## MMP3 Matrix metalloproteinase, Bos taurus [F1MTX6]

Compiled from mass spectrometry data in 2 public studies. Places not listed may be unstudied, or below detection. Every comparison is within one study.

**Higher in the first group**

* culture medium of knee articular cartilage explants from 1-2-week-old calves | TNFα/IL-6/sIL-6R cytokines vs untreated | 16x (n=3)
* culture medium of knee articular cartilage explants from 1-2-week-old calves | mechanical injury vs uninjured | 4.6x (n=3)
* culture medium of knee articular cartilage explants from 1-2-week-old calves | injury plus cytokines vs untreated | 18x (n=3)

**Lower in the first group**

* culture medium of knee articular cartilage explants from 1-2-week-old calves | dexamethasone vs untreated | 2x (n=3)
* culture medium of knee articular cartilage explants from 1-2-week-old calves | dexamethasone vs none, both with cytokines | 12x (n=3)
* culture medium of knee articular cartilage explants from 1-2-week-old calves | dexamethasone vs none, both after mechanical injury | 5.4x (n=3)
* culture medium of knee articular cartilage explants from 1-2-week-old calves | dexamethasone vs none, both with injury plus cytokines | 3.7x (n=3)

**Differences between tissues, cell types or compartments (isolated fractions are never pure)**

* Bos taurus decellularized extracellular matrix | endometrium vs oviduct | 3.9x higher (n=10)